**Sentrin-specific protease 2 (SENP2), Homo sapiens**

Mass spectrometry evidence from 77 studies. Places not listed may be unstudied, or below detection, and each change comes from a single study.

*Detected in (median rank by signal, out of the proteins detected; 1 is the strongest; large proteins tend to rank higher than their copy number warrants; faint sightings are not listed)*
- heart left ventricle [#2300 of 5500 (1 study)]
- OVCAR-3 cells [#2900 of 7300 (1 study)]
- skull [#2400 of 5100 (1 study)]
- HT-29 cells [#3700 of 7500 (1 study)]
- MIA PaCa-2 cells [#3600 of 6900 (2 studies)]
- OV231 cells [#3700 of 7200 (1 study)]
- fibroblasts (Homo sapiens with Human betaherpesvirus 5) [#3700 of 6900 (1 study)]
- SW1463 cells [#4100 of 8600 (1 study)]
- LNCaP AI cells [#3800 of 6700 (1 study)]
- vertebra [#3500 of 5700 (1 study)]
- induced pluripotent stem cells [#4100 of 7500 (4 studies, 2600 to 4600)]
- DAOY cells [#4000 of 7000 (1 study)]
- fibroblasts [#4100 of 6800 (1 study)]
- pelvis [#3700 of 5400 (1 study)]
- RC-K8 cells [#4500 of 7800 (1 study)]
- OV81.2 cells [#4300 of 7200 (1 study)]
- PEO1 cells [#4000 of 6300 (1 study)]
- NCI-H929 cells [#4700 of 8500 (1 study)]
- A2780 cells [#4400 of 7300 (1 study)]
- LNCaP cells [#4100 of 6300 (1 study)]
- BT-20 cells [#4700 of 8100 (1 study)]
- HMC3 cells [#4800 of 8200 (1 study)]
- K562 cells [#4800 of 8200 (3 studies, 4600 to 5100)]
- D283 Med cells [#5200 of 9600 (1 study)]
- RKO cells [#4600 of 7300 (1 study)]
- KYSE-270 cells [#5000 of 8300 (1 study)]
- OCI-Ly1 cells [#4900 of 7900 (1 study)]
- HEK293T cells [#5100 of 8300 (4 studies, 3000 to 6700)]
- trophectoderm-like cells [#5200 of 8600 (1 study)]
- HCT116 cells [#5900 of 11000 (1 study)]
- SK-MEL-28 cells [#6000 of 11000 (1 study)]
- 22Rv1 cells [#5000 of 7300 (1 study)]
- HAP1 cells [#5500 of 9000 (2 studies, 5400 to 5700)]
- HEK293 cells [#5400 of 8400 (6 studies, 3600 to 6800)]
- iPSC-derived cardiomyocytes [#6200 of 11000 (1 study)]
- embryoid bodies [#5000 of 7200 (1 study)]
- ARPE-19 cells [#5400 of 8300 (1 study)]
- Calu-3 cells [#5100 of 7400 (1 study)]
- embryonic stem cells [#5800 of 9300 (2 studies, 5700 to 5800)]
- JJN-3 cells [#5600 of 8400 (1 study)]
- foreskin fibroblasts [#5900 of 9000 (1 study)]
- MM.1S cells [#5700 of 8300 (1 study)]
- Flp-In T-REx 293 cells [#5800 of 8300 (1 study)]
- PC-3 cells [#6100 of 9000 (1 study)]
- MDA-MB-231 cells [#6300 of 9400 (1 study)]
- NCI-H660 cells [#6400 of 9500 (1 study)]
- Merkel cell carcinoma xenograft tumor (Homo sapiens with Mus musculus) [#6900 of 11000 (1 study)]
- LS180 cells [#7000 of 11000 (1 study)]

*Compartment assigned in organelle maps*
- nucleus [NCI-H1568 cells, NCI-H1975 cells, Flp-In 293 cells, HEK293 cells, iNeurons]
- nucleus, including speckles [HCC827 cells, NCI-H322 cells]

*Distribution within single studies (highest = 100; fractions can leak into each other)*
- HCC1937 cells 100, HCC1569 cells 96, SK-BR-3 cells 81, HCC1954 cells 78, down to MCF7 cells 55
- T47D cells 100, HCC1143 cells 78, MDA-MB-157 cells 72, HCC1419 cells 70, down to MCF7 cells 53
- skull 100, pelvis 54, vertebra 46

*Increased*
- ITM2B knockdown vs control — migrasomes purified from human 786-O renal carcinoma cells — 1.5× (n=3)
- AAV5 triple transfection (72 h) vs mock transfection — human FreeStyle 293-F (HEK293) suspension cells — 2.5× (n=3)
- day 7 of differentiation vs day 0 iPSCs — human Ff-I01 iPSCs differentiated into hepatocyte-like cells in 2D culture — 1.6× (n=3)
- day 9 of differentiation vs day 0 iPSCs — human Ff-I01 iPSCs differentiated into hepatocyte-like cells in 2D culture — 1.6× (n=3)
- squamous cell carcinoma vs adenocarcinoma — early-stage non-small cell lung cancer tumours — 1.3× (n=32)
- tamoxifen-resistant (TAMR) cells with 4-hydroxytamoxifen vs parental cells in normal medium — human MCF7 breast cancer cells — 1.7× (n=3)
- 3 nM carfilzomib (16 h) vs DMSO — human OPM2 multiple myeloma cells — 1.3× (n=3)
- 5 uM brequinar (24 h) vs DMSO — human PaTu-8902 pancreatic cancer cells — 1.3× (n=3)
- 500 nM brequinar (7 days) vs DMSO — human PaTu-8902 pancreatic cancer cells — 1.5× (n=3)
- 5 uM brequinar (7 days) vs DMSO — human PaTu-8902 pancreatic cancer cells — 1.5× (n=3)
- 5 uM brequinar (24 h) vs DMSO — human PaTu-8988T pancreatic cancer cells — 1.5× (n=3)

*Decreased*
- BI03058451 (1 µM, 24 h) vs DMSO — human HEK293 cells — 1.4× (n=3)
- CC-885 (1 µM, 24 h) vs DMSO — human HEK293 cells — 1.4× (n=3)
- induced hepatocytes vs iPSCs, both control — induced hepatocytes differentiated from human iPSCs in culture vs human induced pluripotent stem cells — 2× (n=5)
- iPSC-derived endothelial cells (day 21) vs undifferentiated iPSCs — human iPSC-derived endothelial cells vs human induced pluripotent stem cells — 4.8× (n=3)
- passage 0 vs day 17 of differentiation — human induced pluripotent stem cells differentiated into keratinocytes in culture — 1.6× (n=5)
- ATP6V1E1 knockdown vs non-targeting control — lysosomes isolated by Lyso-IP from human K562 CRISPRi cells (total lysosomal extract) — 2.7× (n=3)
- wheldone (1 µM, 24 h) vs DMSO — human OV231 ovarian cancer cells — 1.7× (n=3)
- wheldone (1 µM, 24 h) vs DMSO — human OV81.2 ovarian cancer cells — 1.6× (n=3)
- JNJ-64619178 plus indisulam (96 h) vs DMSO — human PSN1 pancreatic cancer cells — 1.9× (n=8)
- day 18 vs day 0 of neuronal induction, 2D culture — human ReNcell neural stem cells differentiated into neurons — 1.3× (n=2)
- 2% DMSO vs N2B27 medium without DMSO — human naive pluripotent stem cells differentiated in 2D culture toward trophectoderm — 1.7×

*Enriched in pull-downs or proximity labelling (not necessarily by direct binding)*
- EZH2 pull-down vs IgG control — anti-EZH2 pull-downs from human DIPG007 diffuse midline glioma cells vs anti-IgG control pull-downs from human DIPG007 diffuse midline glioma cells — quantified only in EZH2 IP (n=3)
- SH-SZT2 pull-down (starved) vs SH-GFP pull-down — anti-Strep pull-downs from human HEK293 Flp-In T-REx cells inducibly expressing SH-tagged bait — 14× (n=6)
- BioID-Myc-EYA4 pull-down vs BioID-Myc alone — streptavidin pull-downs of biotinylated proteins from human HEK293T cells expressing BioID-Myc constructs — 8.9× (n=4)
- NS2A BioID vs negative control — BioID proximity-labelled proteins from human T-REx HEK293 cells — 9.9× (n=3)
- NS4A BioID vs negative control — BioID proximity-labelled proteins from human T-REx HEK293 cells — 8.3× (n=4)
- NS4B BioID vs negative control — BioID proximity-labelled proteins from human T-REx HEK293 cells — 5.3× (n=4)
- YFP-PML pull-down vs wild-type control pull-down, both untreated — anti-GFP nanobody pull-downs from nuclear extracts of human U2OS cells — 5.7× (n=4)
- YFP-PML pull-down vs wild-type control pull-down, both treated with 1 uM arsenic for 2 h — anti-GFP nanobody pull-downs from nuclear extracts of human U2OS cells — 6.5× (n=4)

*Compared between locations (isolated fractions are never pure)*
- skull vs pelvis — Homo sapiens — 1.7× higher (n=15)
- skull vs vertebra — Homo sapiens — 1.9× higher (n=15)

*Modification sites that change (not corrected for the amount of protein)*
- K351 acetylation (Q9HC62): MS-275 (3 µM, 24 h) vs untreated — human HAP1 cells — 1.4× lower (n=3)
- S123 phosphorylation (Q9HC62): 30 min anti-IgM stimulation vs unstimulated, both with DMSO solvent — human BL-2 Burkitt lymphoma cells — 1.6× higher (n=2)
- S333 phosphorylation (Q9HC62): 30 min anti-IgM stimulation vs unstimulated, both with DMSO solvent — human BL-2 Burkitt lymphoma cells — 1.6× higher (n=2)
- S333 phosphorylation (Q9HC62): 10% serum (10 min) vs untreated — human cardiac myocytes (HCM) in culture — 7× higher (n=4)
- S333 phosphorylation (Q9HC62): 10% serum (10 min) vs untreated — human HaCaT cells — 28× higher (n=4)
- S333 phosphorylation (Q9HC62): 10% serum (10 min) vs untreated — human HepG2 cells — 3.9× higher (n=4)
- S333 phosphorylation (Q9HC62): 10% serum (10 min) vs untreated — human MIA PaCa-2 cells — 5.2× higher (n=4)
- S333 phosphorylation (Q9HC62): 10% serum (10 min) vs untreated — human ML-1 cells — 5.1× higher (n=4)
- S333 phosphorylation (Q9HC62): vvDD-IL2 vaccinia virus infection vs mock — human PANC-1 pancreatic carcinoma cells — 1.4× higher (n=4)
- S333 phosphorylation (Q9HC62): 4 days vs 0 min of differentiation — human pluripotent stem cells differentiating into cerebral organoids — 1.3× higher (n=4)
- S333 phosphorylation (Q9HC62): 8 days vs 0 min of differentiation — human pluripotent stem cells differentiating into cerebral organoids — 1.8× higher (n=4)
- S335 phosphorylation (Q9HC62): MK2206 Akt inhibitor vs DMSO, both with IGF1 — human HEK293 cells — 2.1× lower (n=3)
- S344 phosphorylation (Q9HC62): 10% serum (10 min) vs untreated — human DLD-1 cells — 2.4× higher (n=4)
- S344 phosphorylation (Q9HC62): 10% serum (10 min) vs untreated — human HaCaT cells — 3.5× higher (n=4)
- S344 phosphorylation (Q9HC62): Salmonella infection (30 min) vs uninfected — human HCT116 cells — 2.5× higher (n=3)
- S344 phosphorylation (Q9HC62): Salmonella infection (2 h) vs uninfected — human HCT116 cells — 2× higher (n=3)
- S344 phosphorylation (Q9HC62): 10% serum (10 min) vs untreated — human MIA PaCa-2 cells — 2.1× higher (n=4)
- S344 phosphorylation (Q9HC62): 10% serum (10 min) vs untreated — human ML-1 cells — 1.5× higher (n=4)
- S344 phosphorylation (Q9HC62): USP7 inhibitor (2 h) vs untreated — human retinal pigment epithelial cells — 1.3× higher (n=3)
- S344 phosphorylation (Q9HC62): LB-100 (4 µM, 12 h) vs untreated — human SW-480 colorectal adenocarcinoma cells — 2.2× higher (n=4)